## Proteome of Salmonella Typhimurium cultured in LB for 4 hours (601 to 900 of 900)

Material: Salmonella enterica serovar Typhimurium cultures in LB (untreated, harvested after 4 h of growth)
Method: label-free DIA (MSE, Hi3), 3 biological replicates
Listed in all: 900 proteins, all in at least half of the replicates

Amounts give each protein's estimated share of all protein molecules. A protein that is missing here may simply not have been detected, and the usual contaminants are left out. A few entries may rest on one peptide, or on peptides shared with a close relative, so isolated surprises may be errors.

rank,gene,name,share (ppm)
601,rhlB,ATP-dependent RNA helicase RhlB,240
602,yceH,UPF0502 protein YceH,230
603,pdxA2,D-threonate 4-phosphate dehydrogenase,230
604,ftsA,Cell division protein FtsA,230
605,bcp,Thioredoxin dependent thiol peroxidase,230
606,manA,Mannose-6-phosphate isomerase,230
607,yceB,Uncharacterized lipoprotein YceB,230
608,STM0567,Putative ATPase involved in DNA repair,230
609,mrcB,Penicillin-binding protein 1B,220
610,fadA,3-ketoacyl-CoA thiolase,220
611,map,Methionine aminopeptidase,220
612,ybeD,UPF0250 protein YbeD,220
613,gpt,Xanthine-guanine phosphoribosyltransferase,220
614,dapA,4-hydroxy-tetrahydrodipicolinate synthase,220
615,carA,Carbamoyl phosphate synthase small chain,220
616,mglA,Galactose/methyl galactoside import ATP-binding protein MglA,220
617,panC,Pantothenate synthetase,220
618,gabT,4-aminobutyrate aminotransferase,220
619,oppF,Oligopeptide transport ATP-binding protein OppF,220
620,glgA,Glycogen synthase,210
621,cbiG,Cobalt-precorrin-5A hydrolase,210
622,fabD,Malonyl CoA-acyl carrier protein transacylase,210
623,STM2767,DNA helicase,210
624,narY,Nitrate reductase 2_ beta subunit,210
625,STM3216,Putative methyl-accepting chemotaxis protein,210
626,narP,Response regulator in two-component regulatory system with NarQ (Or NarX),210
627,fdhE,Protein FdhE,210
628,hypB,Hydrogenase-3 accessory protein,210
629,malP,Alpha-1_4 glucan phosphorylase,210
630,uxuA,Mannonate dehydratase,200
631,preT,NAD-dependent dihydropyrimidine dehydrogenase subunit PreT,200
632,yeiP,Elongation factor P-like protein,200
633,nfsA,Oxygen-insensitive NADPH nitroreductase,200
634,yqhD,Putative alcohol dehydrogenase,200
635,rnb,Exoribonuclease 2,200
636,PSLT051,Recombination-promoting nuclease pSLT051,200
637,narI,Nitrate reductase 1_ cytochrome b(NR)_ gamma subunit,200
638,phoL,Putative phosphate starvation-inducible protein_ ATP-binding,200
639,ppa,Inorganic pyrophosphatase,200
640,yrbD,Putative ABC superfamily transport protein,200
641,ybaY,Glycoprotein/polysaccharide metabolism,200
642,ygcY,Putative d-glucarate dehydratase,200
643,STM4259,Putative ABC exporter outer membrane component-like protein,200
644,fabZ,3-hydroxyacyl-[acyl-carrier-protein] dehydratase FabZ,200
645,torT,Periplasmic sensor in multi-comopnent regulatory system with TorS (Sensory kinase) and TorR (Regulator),190
646,mipA,Scaffolding protein for murein-synthesizing holoenzyme,190
647,ppiA,Peptidyl-prolyl cis-trans isomerase A,190
648,sctC1,SPI-1 type 3 secretion system secretin,190
649,yraM,Penicillin-binding protein activator LpoA,190
650,ltaA,L-allo-threonine aldolase,190
651,gshA,Glutamate--cysteine ligase,190
652,ydjN,Kinase-like protein,190
653,ycgL,Protein YcgL,190
654,bcsB,Cyclic di-GMP-binding protein,180
655,hisG,ATP phosphoribosyltransferase,180
656,glgB,"1,4-alpha-glucan branching enzyme GlgB",180
657,deaD,ATP-dependent RNA helicase DeaD,180
658,rsmH,Ribosomal RNA small subunit methyltransferase H,180
659,prc,Tail-specific protease,180
660,gpmB,Probable phosphoglycerate mutase GpmB,180
661,wzzB,Chain length determinant protein,180
662,STM1627,S-(hydroxymethyl)glutathione dehydrogenase,180
663,hsdM,Type I restriction enzyme StySJI methylase subunit,180
664,dacC,D-alanyl-D-alanine carboxypeptidase penicillin-binding protein 6a,180
665,obg,GTPase Obg,180
666,STM4430,Putative sugar kinase,180
667,bepA,Beta-barrel assembly-enhancing protease,180
668,uvrA,UvrABC system protein A,180
669,STM4510,Putative aspartate racemase,180
670,murG,UDP-N-acetylglucosamine--N-acetylmuramyl-(pentapeptide) pyrophosphoryl-undecaprenol N-acetylglucosamine transferase,180
671,pepP,Proline aminopeptidase P II,180
672,ilvD,Dihydroxy-acid dehydratase,180
673,fsa,Fructose-6-phosphate aldolase,170
674,STM4538,Putative PTS permease,170
675,topA,DNA topoisomerase 1,170
676,STM3169,Putative dicarboxylate-binding periplasmic protein,170
677,STM3136,Putative D-mannonate oxidoreductase,170
678,ydhF,Putative aldo/keto reductase,170
679,hisF,Imidazole glycerol phosphate synthase subunit HisF,170
680,rlpA,Endolytic peptidoglycan transglycosylase RlpA,170
681,matP,Macrodomain Ter protein,170
682,STM2238,Putative phage protein,170
683,yfgM,Putative inner membrane protein,170
684,celF,Phospho-beta-glucosidase,170
685,secF,Protein-export membrane protein SecF,160
686,tdcE,Pyruvate formate-lyase 4,160
687,ddlA,D-alanine--D-alanine ligase A,160
688,pdxH,Pyridoxine/pyridoxamine 5'-phosphate oxidase,160
689,allC,Allantoate amidohydrolase,160
690,STM1638,Putative SAM-dependent methyltransferase,160
691,carB,Carbamoyl phosphate synthase large chain,160
692,celA,PTS family sugar specific enzyme IIB for cellobiose_ arbutin_ and salicin,160
693,fdoG,Formate dehydrogenase,160
694,ispB,Octaprenyl diphosphate synthase,160
695,btuB,Vitamin B12 transporter BtuB,160
696,ybbK,Putative inner membrane protein,160
697,gabD,NADP-dependent succinate-semialdehyde dehydrogenase I,160
698,damX,Cell division protein DamX,160
699,hflD,High frequency lysogenization protein HflD homolog,160
700,proB,Glutamate 5-kinase,160
701,ycdX,Probable phosphatase YcdX,160
702,lepB,Signal peptidase I,160
703,dppA,Dipeptide transport protein,160
704,rfbU,O-antigen chain mannosyltransferase RfbU,150
705,pduC,Propanediol dehydratase large subunit,150
706,cobT,Nicotinate-nucleotide--dimethylbenzimidazole phosphoribosyltransferase,150
707,nagZ,Beta-hexosaminidase,150
708,aceB,Malate synthase,150
709,purL,Phosphoribosylformylglycinamidine synthase,150
710,STM2617,Gifsy-1 prophage protein,150
711,tolQ,Tol-Pal system protein TolQ,150
712,sctB1,SPI-1 type 3 secretion system translocon protein SctB,150
713,rapZ,RNase adapter protein RapZ,150
714,yeaD,Putative glucose-6-phosphate 1-epimerase,150
715,proC,Pyrroline-5-carboxylate reductase,150
716,allR,HTH-type transcriptional repressor AllR,150
717,gpmI,"2,3-bisphosphoglycerate-independent phosphoglycerate mutase",150
718,oxyR,Regulatory protein sensor for oxidative stress,150
719,rimM,Ribosome maturation factor RimM,150
720,cca,Multifunctional CCA protein,140
721,pssA,Phosphatidylserine synthase,140
722,emrA,Multidrug resistance secretion protein,140
723,STM4490,Putative Mrr restriction endonuclease,140
724,argG,Argininosuccinate synthase,140
725,nanE2,Putative N-acetylmannosamine-6-phosphate 2-epimerase 2,140
726,hemE,Uroporphyrinogen decarboxylase,140
727,zipA,Cell division protein ZipA,140
728,rlmN,Dual-specificity RNA methyltransferase RlmN,140
729,engB,Probable GTP-binding protein EngB,140
730,dld,Quinone-dependent D-lactate dehydrogenase,140
731,ccmE1,Cytochrome c-type biogenesis protein CcmE,130
732,mukF,Chromosome partition protein MukF,130
733,mod,Type III restriction-modification enzyme StyLTI Mod subunit,130
734,STM3084,Putative gntR family regulatory protein,130
735,dnaA,Chromosomal replication initiator protein DnaA,130
736,ydfZ,Putative cytoplasmic protein,130
737,pqiB,Paraquat-inducible protein B,130
738,yiaD,Putative outer membrane lipoprotein,130
739,pth,Peptidyl-tRNA hydrolase,130
740,iadA,Isoaspartyl dipeptidase,130
741,sohB,Putative peptidase,130
742,eco,Ecotin,130
743,trmJ,tRNA (cytidine/uridine-2'-O-)-methyltransferase TrmJ,130
744,yhiR,Ribosomal RNA large subunit methyltransferase J,120
745,cspD,CspA-like protein but not cold shock induced,120
746,bglX,Periplasmic beta-glucosidase,120
747,ispA,Geranyltranstransferase (Farnesyldiphosphate synthase),120
748,fliC,Flagellin,120
749,ytfL,Putative hemolysin-related protein,120
750,lolB,Outer-membrane lipoprotein LolB,120
751,ybiB,Putative transferase,120
752,cysG,Siroheme synthase,120
753,ygdI,Putative lipoprotein,120
754,panM,PanD regulatory factor,120
755,hemX,89% identity with E. coli putative uroporphyrinogen III methylase (HEMX) (SP:P09127),120
756,parA,Plasmid partition protein A,120
757,STM2904,Putative ABC-type transport system,120
758,fliD,Flagellar hook-associated protein 2,120
759,flgE,Flagellar hook protein FlgE,120
760,era,GTPase Era,120
761,fadL,Long-chain fatty acid transport protein,120
762,yeiG,S-formylglutathione hydrolase,110
763,flgK,Flagellar hook-associated protein 1,110
764,yfiA,Ribosome associated factor,110
765,nagD,Putative phosphatase in N-acetylglucosamine metabolism,110
766,rfbC,"dTDP-4-dehydrorhamnose 3,5-epimerase",110
767,srfB,SsrAB activated protein,110
768,talA,Transaldolase A,110
769,STM2746,Putative excinuclease ATPase subunit,110
770,ilvC,Ketol-acid reductoisomerase (NADP(+)),110
771,tyrR,HTH-type transcriptional regulatory protein TyrR,110
772,truD,tRNA pseudouridine synthase D,110
773,tdk,Thymidine kinase,110
774,STM1249,Putative periplasmic protein,110
775,ycfF,HIT domain-containing protein,110
776,slp,Putative outer membrane protein,110
777,gntR,Transcriptional repressor gnt-I,110
778,ccdB,Toxin addiction system: toxin,110
779,hypO,Putative Ni/Fe hydrogenases_ small subunit,110
780,STM2406,Putative oxidoreductase,100
781,tdcG,L-serine dehydratase,100
782,yiiD,Putative acetyltransferase,100
783,serA,D-3-phosphoglycerate dehydrogenase,100
784,yciO,Putative translation factor,100
785,yeeN,Probable transcriptional regulatory protein YeeN,100
786,aphA,Class B acid phosphatase,99
787,gmk,Guanylate kinase,99
788,fadR,Fatty acid metabolism regulator protein,99
789,cra,Catabolite repressor/activator,99
790,rna,RNase I,98
791,oppD,Oligopeptide transport ATP-binding protein OppD,97
792,tktB,Transketolase,97
793,rpoE,ECF RNA polymerase sigma-E factor,97
794,spaN,Surface presentation of antigens protein SpaN,96
795,hisA,1-(5-phosphoribosyl)-5-[(5-phosphoribosylamino)methylideneamino] imidazole-4-carboxamide isomerase,96
796,yrfE,Putative NTP pyrophosphohydrolase,96
797,glpX,Fructose-1_6-bisphosphatase,96
798,lsrR,Transcriptional regulator LsrR,95
799,dsbG,Thiol:disulfide interchange protein,94
800,STM3533,Putative bacterial transcriptional regulator,94
801,hisC,Histidinol-phosphate aminotransferase,94
802,ribD,Riboflavin biosynthesis protein RibD,93
803,udk,Uridine kinase,93
804,mazG,Putative pyrophosphatase,92
805,ung,Uracil-DNA glycosylase,91
806,fhuA,Outer membrane protein receptor / transporter for ferrichrome_ colicin M_ and phages T1_ T5_ and phi80,90
807,yqjH,Putative transporter,90
808,dxs,1-deoxy-D-xylulose-5-phosphate synthase,88
809,rnd,Ribonuclease D,88
810,rfbD,dTDP-4-dehydrorhamnose reductase,87
811,sppA,Protease 4,87
812,azoR,FMN-dependent NADH:quinone oxidoreductase,86
813,rfbM,Mannose-1-phosphate guanylyltransferase RfbM,85
814,pduE,Propanediol dehydratase small subunit,85
815,sipA,Cell invasion protein SipA,84
816,coaD,Phosphopantetheine adenylyltransferase,84
817,STM4503,Putative inner membrane protein,83
818,yfdZ,Putative aminotransferase,82
819,nadE,NH(3)-dependent NAD(+) synthetase,82
820,aroD,3-dehydroquinate dehydratase,82
821,yiaF,Putative outer membrane lipoprotein,82
822,glnQ,Glutamine high-affinity transporter,81
823,rlmE,Ribosomal RNA large subunit methyltransferase E,80
824,dkgA,Methylglyoxal reductase DkgA,79
825,mnmG,tRNA uridine 5-carboxymethylaminomethyl modification enzyme MnmG,79
826,yadG,Putative ABC-type multidrug transport system_ ATPase component,79
827,greA,Transcription elongation factor GreA,79
828,srfA,SsrAB activated protein,78
829,rbsA,Ribose import ATP-binding protein RbsA,78
830,STM4494,Putative ABC-type sugar/spermidine/putrescine transport systems_ ATPase component,77
831,mnmE,tRNA modification GTPase MnmE,76
832,gpsA,Glycerol-3-phosphate dehydrogenase [NAD(P)+],76
833,glpA,Glycerol-3-phosphate dehydrogenase,76
834,rluD,Ribosomal large subunit pseudouridine synthase D,75
835,cydC,Cytochrome-related transporter,75
836,maoP,Macrodomain Ori protein,74
837,yggG,Putative Zn-dependent proteases with possible chaperone function,71
838,mscL,Large-conductance mechanosensitive channel,71
839,cbiC,Cobalt-precorrin-8 methylmutase,70
840,STM2754,Putative hexulose 6 phosphate synthase,69
841,fur,Ferric uptake regulation protein,69
842,rfbN,O-antigen chain rhamnosyltransferase RfbN,69
843,yheO,Putative regulator,68
844,thyA,Thymidylate synthase,68
845,ycjF,UPF0283 membrane protein YcjF,68
846,cmk,Cytidylate kinase,68
847,aroL,Shikimate kinase 2,67
848,srfC,SsrAB activated protein,67
849,sicA,Chaperone protein SicA,66
850,arnC,Undecaprenyl-phosphate 4-deoxy-4-formamido-L-arabinose transferase,66
851,kdgK,Ketodeoxygluconokinase,65
852,trmB,tRNA (guanine-N(7)-)-methyltransferase,65
853,selD,"Selenide, water dikinase",65
854,dapB,4-hydroxy-tetrahydrodipicolinate reductase,65
855,modE,Transcriptional repressor of modABCD operon (Molybdate uptake),65
856,cmoB,tRNA U34 carboxymethyltransferase,63
857,cysQ,"3'(2'),5'-bisphosphate nucleotidase CysQ",62
858,flgC,Flagellar basal-body rod protein FlgC,62
859,menI,1_4-dihydroxy-2-naphthoyl-CoA hydrolase,60
860,ccmH,Cytochrome c-type biogenesis protein,60
861,purR,HTH-type transcriptional repressor PurR,59
862,rsmC,Ribosomal RNA small subunit methyltransferase C,57
863,parE,DNA topoisomerase 4 subunit B,56
864,purE,N5-carboxyaminoimidazole ribonucleotide mutase,54
865,yeaK,Putative cytoplasmic protein,54
866,leuD2,3-isopropylmalate dehydratase small subunit 2,53
867,rdgB,dITP/XTP pyrophosphatase,52
868,galT,Galactose-1-phosphate uridylyltransferase,52
869,hemG,Protoporphyrinogen IX dehydrogenase [quinone],50
870,corA,Magnesium transport protein CorA,49
871,STM1078,Putative cytoplasmic protein,48
872,rfbV,Abequosyltransferase RfbV,47
873,STM1934,Putative outer membrane lipoprotein,47
874,birA,Bifunctional ligase/repressor BirA,47
875,rsmB,Ribosomal RNA small subunit methyltransferase B,45
876,glnE,Bifunctional glutamine synthetase adenylyltransferase/adenylyl-removing enzyme,44
877,ulaD,3-keto-L-gulonate-6-phosphate decarboxylase UlaD,44
878,fliJ,Flagellar FliJ protein,43
879,STM2610,Gifsy-1 prophage protein,40
880,ybbO,Putative oxidoreductase,39
881,tmk,Thymidylate kinase,39
882,mog,Putative molybdochetalase,38
883,yihT,Sulfofructosephosphate aldolase,36
884,STM3156,Putative cytoplasmic protein,35
885,coaA,Pantothenate kinase,35
886,uvrY,Putative LuxR/UhpA family response regulator,33
887,lolA,Outer-membrane lipoprotein carrier protein,33
888,ytfJ,Putative transcriptional regulator,33
889,yjiA,Putative cobalamin synthesis protein,32
890,cheZ,Protein phosphatase CheZ,31
891,mgtC,Protein MgtC,30
892,ubiC,Chorismate pyruvate-lyase,29
893,yiaJ,IclR family transcriptional repressor,28
894,dusA,tRNA-dihydrouridine(20/20a) synthase,27
895,yrbK,Lipopolysaccharide export system protein LptC,26
896,mlc,Transcriptional repressor of ptsG and ptsHI,26
897,STM2236,Putative phage protein,21
898,ybhA,Putative hydrolase of the HAD superfamily,20
899,gsk,Inosine-guanosine kinase,18
900,ccmA1,Cytochrome c biogenesis ATP-binding export protein CcmA 1,8.9